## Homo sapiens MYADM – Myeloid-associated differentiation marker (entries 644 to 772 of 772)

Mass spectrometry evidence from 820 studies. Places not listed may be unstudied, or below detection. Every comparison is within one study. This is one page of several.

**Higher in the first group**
• TNF plus cycloheximide (24 h) vs before treatment, in culture supernatant of human THP-1 cells: 3.4× (n=4)
• DON plus prostratin vs untreated, in human U1 promonocytic cells latently infected with HIV-1: 1.6× (n=3)
• 10 µM ALGERNON (72 h) vs untreated, in human U251 glioblastoma cells: 1.8× (n=3)

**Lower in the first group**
• ITM2B knockdown vs control, in migrasomes purified from human 786-O renal carcinoma cells: 1.9× (n=3)
• thalidomide-degrader-resistant vs parental, in human A1847 ovarian cancer cells: 1.8× (n=4)
• adrenocortical tumour vs normal adrenal tissue, in adrenal gland tissue from children: 2.5× (n=32)
• Y-39983 ROCK inhibitor (1 µM, 48 h) vs vehicle control, in human ARPE-19 retinal pigment epithelial cells: 2× (n=3)
• SARS-CoV-2 infection vs mock, in primary human brain astrocytes cultured from healthy cortical tissue: 1.8× (n=3)
• HIV-1 and SARS-CoV-2 co-infection vs mock, in primary human brain astrocytes cultured from healthy cortical tissue: 2.3× (n=3)
• IFN-gamma vs untreated, in concentrated conditioned medium of human bone marrow-derived multipotent stromal cells cultured in serum-free medium: 1.6× (n=4)
• primary colorectal carcinoma vs normal adjacent mucosa, in colon tissue of patients with metastatic colorectal cancer: 4.2× (n=4)
• colorectal cancer tumor vs adjacent normal tissue, in colon tissue from colorectal cancer patients: 1.8× (n=45)
• colorectal adenocarcinoma vs matched benign colonic mucosa, in colorectal adenocarcinoma tissue of colorectal cancer patients vs colonic mucosa of colorectal cancer patients: 1.6× (n=15)
• conversion into adipocyte-like cells vs non-converted fibroblasts, in normal human dermal fibroblasts cultured in vitro: 1.8× (n=6)
• rosiglitazone vs solvent control, in adipocytes differentiated in culture from stromal vascular fraction cells of human subcutaneous adipose tissue: 1.7× (n=7)
• 5 µM FRB44 vs untreated, in patient-derived GNS166 glioma stem cells cultured as adherent neural stem cell cultures: 1.6× (n=4)
• 5 µM FRB56 vs untreated, in patient-derived GNS166 glioma stem cells cultured as adherent neural stem cell cultures: 1.5× (n=4)
• ATPAF1, ATPAF2 and FMC1 triple knockout vs wild type, in mitoplasts from human HEK293 cells: 1.6× (n=2)
• day 20 of HC3X differentiation vs day 0 undifferentiated, in human induced pluripotent stem cells undergoing hepatogenic differentiation: 1.6× (n=4)
• day 8 vs day 0 of neuronal differentiation, in H9 human embryonic stem cells differentiating into induced neurons by NGN2 induction: 1.7× (n=2)
• day 10 vs day 0 of neuronal differentiation, in H9 human embryonic stem cells differentiating into induced neurons by NGN2 induction: 1.9× (n=2)
• day 12 vs day 0 of neuronal differentiation, in H9 human embryonic stem cells differentiating into induced neurons by NGN2 induction: 1.5× (n=2)
• iPSC 201B7 vs parental dermal fibroblasts, in human induced pluripotent stem cells 201B7 vs human dermal fibroblasts HDF1388 in culture: 3.8× (n=3)
• passage 0 vs day 17 of differentiation, in human induced pluripotent stem cells differentiated into keratinocytes in culture: 2.6× (n=5)
• IFNγ plus LPS vs IL-4 (48 h), in macrophages differentiated from human induced pluripotent stem cells: 1.6× (n=3)
• pitavastatin plus GGPP vs pitavastatin alone, in BRAF-inhibitor resistant cells, in human K029A melanoma cells: 1.3× (n=3)
• hepatocellular carcinoma vs intrahepatic cholangiocarcinoma on normal liver, in fresh-frozen tumour tissue from patients with liver or bile duct cancers: 5.2× (n=6)
• liver metastasis vs normal adjacent colon mucosa, in liver tissue of patients with metastatic colorectal cancer vs colon tissue of patients with metastatic colorectal cancer: 3.7× (n=4)
• lung tumor vs normal tumor-adjacent tissue, in lung tissue of non-small cell lung cancer patients: 2× (n=25)
• tamoxifen-resistant (TAMR) cells with 4-hydroxytamoxifen vs parental cells in normal medium, in human MCF7 breast cancer cells: 1.7× (n=3)
• cisplatin-resistant vs cisplatin-sensitive, in human MDA-MB-231 triple-negative breast cancer cells: 1.7× (n=3)
• radioresistant vs parental (radiosensitive), in human MDA-MB-231 triple-negative breast cancer cells: 2× (n=3)
• 100 nM crenolanib vs DMSO control, in extracellular vesicles secreted by human MOLM-14 acute myeloid leukemia cells: 1.4× (n=3)
• day 21 neural stem cells vs day 0 iPSCs, in 3D neural stem cell spheroids derived from human SBAD2 iPSCs by neural induction vs human SBAD2 induced pluripotent stem cells: quantified only in hiPSC D0 (n=5)
• radioresistant OE33R vs parental radiosensitive OE33P, in human OE33 oesophageal adenocarcinoma cells: 3.5× (n=4)
• STAU1 knockdown vs control, in human RD embryonal rhabdomyosarcoma cells: 1.7× (n=3)
• palbociclib alone (enlarged) vs palbociclib plus Torin1 for 6 days, in human RPE1 cells arrested in G1 with palbociclib: 1.6× (n=3)
• enlarged cells vs contact-inhibited cells, both in palbociclib for 6 days, in human RPE1 cells arrested in G1 with palbociclib: 1.4× (n=3)
• 10 µM TBBPS vs DMSO (4 days), in in vitro differentiated human SGBS adipocytes: 1.7× (n=4)
• rosiglitazone vs DMSO (8 days), in in vitro differentiated human SGBS adipocytes: 1.7× (n=3)
• 10 µM TBBPS vs DMSO (8 days), in in vitro differentiated human SGBS adipocytes: 2× (n=4)
• 10 µM TCBPS vs DMSO (8 days), in in vitro differentiated human SGBS adipocytes: 1.9× (n=4)
• ST8Sia2 siRNA silencing vs transfection reagent alone, both infected with T. cruzi, in human SH-SY5Y neuroblastoma cells infected with Trypanosoma cruzi: quantified only in control (n=3)
• Japanese encephalitis virus infection vs mock, in human SK-N-SH neuroblastoma cells: quantified only in mock (n=3)
• Semliki Forest virus infection vs mock, in human THP-1 cells: 1.5× (n=4)
• TBXT-inhibiting DARPin D4 vs control DARPin E3_5, both with IGFBP3 knockout, in human UM-Chor1 chordoma cells expressing Cas9: 1.6× (n=3)

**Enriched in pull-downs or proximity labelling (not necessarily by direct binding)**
• UV-crosslinked biotinylated lipid pull-down (light channel) vs non-irradiated control, in lipid pull-downs from human A549 cells fed with photoactivatable clickable sphingosine: 4× (n=3)
• UV-crosslinked biotinylated lipid pull-down (heavy channel) vs non-irradiated control, in lipid pull-downs from human A549 cells fed with photoactivatable clickable sphingosine: 5.2× (n=3)
• FLAG-PLIN5(Δ461-463) pull-down vs FLAG-β-Gal pull-down, in anti-FLAG pull-downs from human AC16 cardiomyocytes: quantified only in PLIN5 Δ461-463 IP (n=3)
• biotin-labelled surface pull-down vs no-biotin control, in surface-biotinylated proteins from immortalized human astrocyte cell line: quantified only in Astro biotin (n=3)
• anti-PD-L1 proximity biotinylation pull-down vs IgG1 isotype control, in streptavidin pull-downs of surface proximity-biotinylated proteins from human BLM melanoma cells: 6.8× (n=3)
• StcE E447D pull-down vs unenriched lysate, in StcE E447D mucin pull-downs from human Capan-2 pancreatic cancer cell lysate vs human Capan-2 pancreatic cancer cell lysate: 23× (n=3)
• x-alk-IAA probe with UV vs DMSO vehicle, in neutravidin pull-downs of clicked probe-labeled proteins from human epithelial cancer cells: 5.4× (n=4)
• SLC12A6 pull-down vs GFP-SH control pull-down, in Strep-Tactin pull-downs from human HEK293 cells with doxycycline-induced tagged protein expression: quantified only in SLC12A6 bait (n=2)
• ZDHHC15(Y184G) vs wild-type ZDHHC15, both labelled with 20-cPr probe, in probe-labelled, click-enriched proteins from human HEK293T cells overexpressing ZDHHC15: quantified only in Y184G mutant (n=4)
• ZDHHC20(Y181G) vs wild-type ZDHHC20, both labelled with 18-Bz probe, in probe-labelled, click-enriched proteins from human HEK293T cells overexpressing ZDHHC20: 4.3× (n=4)
• with hydroxylamine vs without hydroxylamine, in acyl-biotin exchange pull-downs from human HEK293T cells: quantified only in with hydroxylamine (n=2)
• probe OXS008450 (5 uM) pull-down vs DMSO vehicle, in photo-affinity probe pull-downs from human HL-60 cells: quantified only in Probe (n=3)
• His-VHHp62 pull-down vs beads without VHHp62, in anti-His magnetic bead pull-downs from lysates of human Huh7 cells: quantified only in WT VHHp62 (n=3)
• anti-G9a pull-down vs control IgG pull-down, in immunoprecipitates from human induced pluripotent stem cells: quantified only in G9a IP (n=3, technical repeats)
• GFP-TSPN6 pull-down vs GFP alone, in anti-GFP pull-downs from human MCF-7 cells overexpressing GFP-tagged proteins vs anti-GFP pull-downs from human MCF-7 cells overexpressing GFP: 5.2× (n=4)
• IFNAR1-TurboID vs Lyn11-GFP-TurboID, no IFN-α2, in streptavidin pull-downs of biotinylated proteins from human MRC-5/hTERT lung fibroblasts expressing TurboID fusions: 3.2× (n=2)
• IFNAR1-TurboID vs Lyn11-GFP-TurboID, both with IFN-α2 for 20 min, in streptavidin pull-downs of biotinylated proteins from human MRC-5/hTERT lung fibroblasts expressing TurboID fusions: 2.4× (n=3)
• IFNAR1-TurboID vs Lyn11-GFP-TurboID, both with IFN-α2 for 60 min, in streptavidin pull-downs of biotinylated proteins from human MRC-5/hTERT lung fibroblasts expressing TurboID fusions: 3× (n=3)
• TYK2-TurboID vs TurboID-GFP-NES, both with IFN-α2 for 120 min, in streptavidin pull-downs of biotinylated proteins from human MRC-5/hTERT lung fibroblasts expressing TurboID fusions: quantified only in TYK2 120 min (n=3)
• MAP1B pull-down vs control pull-down, cytosolic fraction, in immunoprecipitates from cytosolic fractions of human neural stem cells: quantified only in cytosol MAP1B (n=3)
• MSLN immunoprecipitation in wild-type vs MSLN knockout cells, in anti-mesothelin immunoprecipitates from human NOMO-1 acute myeloid leukemia cells: 34× (n=5)
• StcE E447D pull-down vs unenriched lysate, in StcE E447D mucin pull-downs from human OVCAR-3 ovarian cancer cell lysate vs human OVCAR-3 ovarian cancer cell lysate: 18× (n=3)
• ZDHHC15(Y184G) vs wild-type ZDHHC15, both labelled with 20-cPr probe, in probe-labelled, click-enriched proteins from human PANC-1 cells overexpressing ZDHHC15: 2.3× (n=4)
• ZDHHC20(Y181G) vs wild-type ZDHHC20, both labelled with 18-Bz probe, in probe-labelled, click-enriched proteins from human PANC-1 cells overexpressing ZDHHC20: 6.7× (n=4)
• endocytosed biotinylated capture vs control capture, hypoxia, in streptavidin pull-downs from patient-derived glioblastoma culture U3047MG: quantified only in Endocytosed hypoxia (n=3)
• endocytosed biotinylated capture vs control capture, hypoxia, in streptavidin pull-downs from patient-derived glioblastoma culture U3017MG: quantified only in Endocytosed hypoxia (n=3)
• surface biotinylation pull-down vs non-biotinylated control, in KMT2A-rearranged B-cell precursor acute lymphoblastic leukemia patient-derived xenograft cells isolated from spleens of NSG mice: quantified only in Biotinylated (n=11)
• LAMTOR1-GFP pull-down vs GFP alone, in USP32 wild-type cells, in GFP-Trap pull-downs from transfected human RPE-1 cells: 6.8× (n=3)
• biotin-labelled surface pull-down vs no-biotin control, in surface-biotinylated proteins from human U-87 MG glioblastoma cells: quantified only in U87 biotin (n=3)
• surface-biotinylated capture vs control capture, normoxia, in streptavidin pull-downs from human U87MG glioma cells: quantified only in Surface normoxia (n=3)
• surface-biotinylated capture vs control capture, hypoxia, in streptavidin pull-downs from human U87MG glioma cells: quantified only in Surface hypoxia (n=3)
• endocytosed biotinylated capture vs control capture, normoxia, in streptavidin pull-downs from human U87MG glioma cells: quantified only in Endocytosed normoxia (n=3)
• endocytosed biotinylated capture vs control capture, hypoxia, in streptavidin pull-downs from human U87MG glioma cells: quantified only in Endocytosed hypoxia (n=3)
• Cav-1 pull-down vs IgG isotype control pull-down, in anti-Cav-1 pull-downs from human XG-21 myeloma cells vs anti-IgG isotype control pull-downs from human XG-21 myeloma cells: 2.8× (n=5)

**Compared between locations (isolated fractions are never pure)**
• embryonal carcinoma cells vs foreskin fibroblasts, in Homo sapiens: 3.8× lower (n=3)
• adipocyte-fraction EVs vs stromal vascular fraction EVs, in Homo sapiens extracellular vesicles: 2.7× lower (n=11)
• primary adipocytes vs stromal vascular fraction, in Homo sapiens: 1.5× lower (n=7)
• blood outgrowth endothelial cells vs umbilical vein endothelial cells, both untreated, in Homo sapiens: 1.9× higher (n=3)
• density fraction 4 (endo-lysosomal-enriched EVs) vs fraction 1 (plasma membrane-enriched EVs), in extracellular vesicles isolated by density gradient from postmortem brain tissue of individuals with Alzheimer's disease: 1.6× lower (n=8)
• isolated cerebral vessels vs bulk cortical tissue, in cortical brain tissue of healthy adult humans: 1.9× lower (n=4)
• cultured fibroblasts vs cultured keratinocytes, in Homo sapiens: 2.8× higher (n=5)
• embryonic stem cells vs foreskin fibroblasts, in Homo sapiens: 4× lower (n=3)
• foreskin fibroblasts vs HS980 embryonic stem cells, in Homo sapiens: 2.3× higher (n=3)
• nuclear vs cytoplasmic fraction, mock-infected, in Homo sapiens foreskin fibroblasts: 10× higher (n=3)
• tumor cell regions vs cancer-associated fibroblast regions, in Homo sapiens: 8.8× lower (n=3)
• plasma membrane vs crude membrane in HBMEC/ciB cells, in Homo sapiens HBMEC/ciB cells: 2.2× higher (n=3)
• HBMEC/ciB vs hCMEC/D3 plasma membrane, in Homo sapiens plasma membrane: 1.6× higher (n=3)
• plasma membrane vs crude membrane in hCMEC/D3 cells, in Homo sapiens hCMEC/D3 cells: 2× higher (n=3)
• immortalized HCMEC/D3 cells vs primary HBMVEC, in Homo sapiens: 3× lower (n=3)
• nuclear fraction vs cytoplasmic fraction, in Homo sapiens HEK293F cells: 7.3× higher (n=4)
• hepatic stellate cells vs hepatocytes, in Homo sapiens: 29× higher (n=3)
• HepG2 cells vs PH5CH hepatocytes, in Homo sapiens: 1.8× higher (n=3)
• HLE cells vs PH5CH hepatocytes, in Homo sapiens: 2.7× higher (n=3)
• HUVECs vs iPSCs, in Homo sapiens: 4.4× higher (n=3)
• neurites vs somata, wild-type ZNF804A, in Homo sapiens iPSC-derived cortical neurons: 1.6× higher (n=5)
• KURAMOCHI vs OVSAHO cells, in Homo sapiens: 2.4× higher (n=6)
• KURAMOCHI vs NIHOVCAR3 cells, in Homo sapiens: 2.7× lower (n=6)
• liver sinusoidal endothelial cells vs hepatocytes, in Homo sapiens: 14× higher (n=3)
• low-density vs normal-density neutrophils, both from G-CSF-treated donors, in Homo sapiens: 2.4× lower (n=6)
• low-density vs normal-density neutrophils, both after surgery, in Homo sapiens: 2.9× lower (n=4)
• MoVes vs small EVs, in extracellular vesicles from human MDA-MB-231 breast cancer cells: 2.9× higher (n=3)
• nucleus vs whole cell input, in human neural stem cells: 2.6× higher (n=4)
• nucleus vs cytosol, in human neural stem cells: 2.7× higher (n=4)
• stroma vs tumor epithelium, in Homo sapiens: 3.7× higher (n=15)
• SCC-25 cells vs HSC-6 cells, in Homo sapiens: quantified only in SCC-25 (n=3)
• skull vs pelvis, in Homo sapiens: 2.4× lower (n=15)
• small extracellular vesicles vs cell lysate, in human SW620 colorectal cancer cells: 8.6× higher (n=3)
• large extracellular vesicles vs cell lysate, in human SW620 colorectal cancer cells: 7× higher (n=3)
• small membrane-bound remnants vs cell lysate, in human SW620 colorectal cancer cells: 3.5× higher (n=3)
• extracellular vesicles vs whole cell lysate, in Homo sapiens trophectoderm stem cells: 5.4× higher (n=6)
• whole adipose tissue vs stromal vascular fraction, in Homo sapiens: 2× lower (n=7)
• purified myelin vs white matter homogenate, in Homo sapiens white matter: 2.7× higher (n=2)
• white matter vs cortex in control brain, in laser-microdissected formalin-fixed post-mortem human brain tissue: 1.9× higher (n=3)

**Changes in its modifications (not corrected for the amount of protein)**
• S16 phosphorylation (Q96S97): 10% serum (10 min) vs untreated, in human cardiac myocytes (HCM) in culture: 1300× higher (n=4)
• S16 phosphorylation (Q96S97): DYRK1A(WT)-SFB overexpression vs parental, in human RPE-1 retinal pigment epithelial cells: 1.4× higher (n=4)
• S16 phosphorylation (Q96S97): kinase-dead DYRK1A(K188R)-SFB vs wild-type DYRK1A-SFB overexpression, in human RPE-1 retinal pigment epithelial cells: 1.5× lower (n=4)
• S16 phosphorylation (Q96S97): 2 µM rosiglitazone vs solvent control, in differentiated human SGBS adipocytes at day 12: quantified only in solvent (n=4)
• S18 phosphorylation (Q96S97): 10% serum (10 min) vs untreated, in human cardiac myocytes (HCM) in culture: 54× higher (n=4)
• S22 phosphorylation (Q96S97): CRP-XL (10 µg/ml, 5 min) vs resting, in washed blood platelets from healthy adult volunteers: 1.5× higher (n=5)
• S22 phosphorylation (Q96S97): DYRK1B-SFB overexpression (doxycycline, 36 h) vs DYRK1B control line, in human RPE1 epithelial cells: 1.6× higher (n=2)
• T14 and/or S17 phosphorylation (Q96S97): 2 µM rosiglitazone vs solvent control, in differentiated human SGBS adipocytes at day 12: quantified only in solvent (n=4)
• T15 phosphorylation (Q96S97): 2 µM rosiglitazone vs solvent control, in differentiated human SGBS adipocytes at day 12: quantified only in solvent (n=4)
• T15 phosphorylation (Q96S97): differentiated adipocytes (solvent) vs preadipocytes, in differentiated human SGBS adipocytes at day 12 vs human SGBS preadipocytes: quantified only in solvent (n=4)